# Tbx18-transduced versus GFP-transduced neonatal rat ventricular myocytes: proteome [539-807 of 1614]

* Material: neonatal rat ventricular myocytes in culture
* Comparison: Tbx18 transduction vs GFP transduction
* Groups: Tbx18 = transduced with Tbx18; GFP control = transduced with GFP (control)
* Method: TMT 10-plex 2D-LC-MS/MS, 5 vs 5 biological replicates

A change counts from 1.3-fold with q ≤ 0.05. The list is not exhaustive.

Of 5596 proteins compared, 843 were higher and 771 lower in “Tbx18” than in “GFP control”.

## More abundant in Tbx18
Ptgfrn: 1.7x; Rab32: 1.7x; Wdr12: 1.7x; Piezo1: 1.7x; Fbn1: 1.7x; Mprip: 1.7x; Eif2ak2: 1.7x; Esyt1: 1.7x; Arse: 1.7x; Stat1: 1.7x.
Lxn: 1.7x; Arap1: 1.7x; Cmss1: 1.7x; Impact: 1.7x; Itga2: 1.7x; Ncapd2: 1.7x; Hsd17b11: 1.7x; Cers1: 1.7x; Itga8: 1.7x; Mcm4: 1.7x.
Tmem119: 1.7x; Smc2: 1.7x; Hs2st1: 1.7x; Ddx21: 1.7x; Cap1: 1.7x; Blvra: 1.7x; Crym: 1.7x; Pafah2: 1.7x; Eng: 1.7x; Noc2l: 1.7x.
Serpinb6: 1.7x; Ncapg: 1.7x; Fcgrt: 1.7x; Mical1: 1.7x; C1r: 1.7x; Dnm1: 1.7x; Rad50: 1.6x; Mxra8: 1.6x; Ptbp1: 1.6x; septin-5 (90577179): 1.6x.
Praf2: 1.6x; Cdc42bpg: 1.6x; Vangl1: 1.6x; Prdx4: 1.6x; Fkbp9: 1.6x; Ahnak: 1.6x; Afap1: 1.6x; Uap1: 1.6x; Slc27a3: 1.6x; Cav1: 1.6x.
Mgmt: 1.6x; Nagk: 1.6x; Baiap2: 1.6x; Nab2: 1.6x; G6pd: 1.6x; Prelp: 1.6x; Itpr1: 1.6x; Tapbpl: 1.6x; Brix1: 1.6x; Slc1a4: 1.6x.
Adamts5: 1.6x; Mre11a: 1.6x; Kif3a: 1.6x; Src: 1.6x; Zyx: 1.6x; Rbm3: 1.6x; Loxl2: 1.6x; Phlda3: 1.6x; Cdh11: 1.6x; Cdk6: 1.6x.
Mak16: 1.6x; Cers5: 1.6x; Aldh3b1: 1.6x; Fhl3: 1.6x; P4ha2: 1.6x; Cnpy4: 1.6x; Trim21: 1.6x; Smc4: 1.6x; Top2a: 1.6x; Ppic: 1.6x.
Esyt2: 1.6x; Hebp2: 1.6x; Noc3l: 1.6x; Trip6: 1.6x; Col15a1: 1.6x; Retsat: 1.6x; Sh3bgrl: 1.6x; Cd2ap: 1.6x; Dock11: 1.6x; Itpr2: 1.6x.
Actn4: 1.6x; Reck: 1.6x; Ppp2r1b: 1.6x; Sumf2: 1.6x; Echdc1: 1.6x; Cdc42ep1: 1.6x; Ppp1r14a: 1.6x; Ift74: 1.6x; Hmga2: 1.6x; Efs: 1.6x.
Eml4: 1.6x; Pes1: 1.6x; Mcm7: 1.6x; Myo1e: 1.6x; septin-8 (157819689): 1.6x; Stard13: 1.6x; Ube2q2l: 1.6x; Tnc: 1.6x; Sh3d19: 1.6x; Scrn1: 1.6x.
Nipsnap3b: 1.6x; Lss: 1.6x; Pxdn: 1.6x; P3h1: 1.6x; Mcm3: 1.6x; Enpp3: 1.6x; Copz2: 1.6x; Pygl: 1.6x; Rrp1b: 1.6x; P4ha1: 1.6x.
Fstl1: 1.6x; Slc35a1: 1.6x; Mrc2: 1.6x; Cth: 1.6x; Mmp23: 1.6x; Pml: 1.6x; Comp: 1.6x; Gnai1: 1.6x; RGD1304694: 1.6x; Bop1: 1.6x.
Papss2: 1.6x; Dhfr: 1.6x; Tusc3: 1.6x; Myadm: 1.6x; Utp6: 1.6x.

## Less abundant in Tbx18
Plpp7: 1.6x; Akr1cl: 1.6x; Slc20a2: 1.6x; Opa1: 1.6x; Pdk1: 1.6x; Cacnb2: 1.5x; Htra2: 1.5x; Ghitm: 1.5x; Gadd45gip1: 1.5x; Sord: 1.5x; Ppif: 1.5x; Wdr45b: 1.5x; Aldoa: 1.5x; Tmx4: 1.5x; Hint2: 1.5x; Csrp3: 1.5x; Tpd52: 1.5x; Pam16: 1.5x; Flad1: 1.5x; Myoz2: 1.5x; Lpl: 1.5x; RGD1306215: 1.5x; LOC679739: 1.5x; Acss1: 1.5x; Oxa1l: 1.5x; Naa40: 1.5x; Cep131: 1.5x; Jph1: 1.5x.
Ndufs4: 1.5x; Mrpl49: 1.5x; Bola3: 1.5x; Adk: 1.5x; Ppp1r3d: 1.5x; Ndufab1: 1.5x; Nudt12: 1.5x; Ndufa7: 1.5x; Apobec2: 1.5x; Rcsd1: 1.5x; Zc3h18: 1.5x; Coq3: 1.5x; Ak3: 1.5x; Bcl2l11: 1.5x; Nt5c1a: 1.5x; Prdx2: 1.5x; Msi2: 1.5x; Parp1: 1.5x; Kif13a: 1.5x; Coa3: 1.5x; Pkp2: 1.5x; Mrpl42: 1.5x; Ndufa11: 1.5x; Ociad1: 1.5x; Sntb1: 1.5x; Cfl2: 1.5x; Eepd1: 1.5x; Armc1: 1.5x.
Tsc22d3: 1.5x; LOC684509: 1.5x; Kcnj2: 1.5x; Zbtb20: 1.5x; Uqcc3: 1.5x; Ptp4a3: 1.5x; Rilp: 1.5x; Coasy: 1.5x; Lrrc4b: 1.5x; Nfu1: 1.5x; Eppk1: 1.5x; Gpi: 1.5x; Rap1a: 1.5x; Usmg5: 1.5x; Afap1l1: 1.5x; Ncoa2: 1.5x; hypothetical protein (293340760): 1.5x; Atp5l: 1.5x; Prkaca: 1.5x; Cd59: 1.5x; Rbpms: 1.5x; Mtus1: 1.5x; Ptges2: 1.5x; Itga9: 1.5x; Pcbd1: 1.5x; importin subunit alpha-2 (293347882): 1.5x; Dnajc28: 1.5x; Npepps: 1.5x.
Ndufa2: 1.5x; Lsm14b: 1.5x; Tnni3k: 1.5x; Acot13: 1.5x; Mff: 1.5x; Aifm1: 1.5x; Mcee: 1.5x; Pbxip1: 1.5x; RGD1304567: 1.5x; Abcd1: 1.5x; Prdx6: 1.5x; Nudt13: 1.5x; Aco2: 1.5x; Dnajc19: 1.5x; Cisd3: 1.5x; Coa7: 1.5x; Slco3a1: 1.5x; Fyttd1: 1.5x; Pank2: 1.5x; L3hypdh: 1.5x; Dsp: 1.5x; Dcun1d1: 1.5x; Alpk2: 1.5x; Timmdc1: 1.5x; Ppt2: 1.5x; Sike1: 1.5x; Akr1b1: 1.5x; Mef2a: 1.5x.
Myom2: 1.5x; Pcmtd1: 1.5x; Ddhd1: 1.5x; Me3: 1.5x; Gab1: 1.5x; Slc2a1: 1.5x; Cstb: 1.5x; Tuba4a: 1.5x; Tbx20: 1.5x; Slc16a1: 1.5x; Mrpl52: 1.5x; Cap2: 1.5x; Ttc38: 1.4x; Epb41l1: 1.4x; Rxrg: 1.4x; Trabd: 1.4x; Timm17a: 1.4x; Timm22: 1.4x; Pmm2: 1.4x; Trak1: 1.4x; Cmbl: 1.4x; Mapt: 1.4x.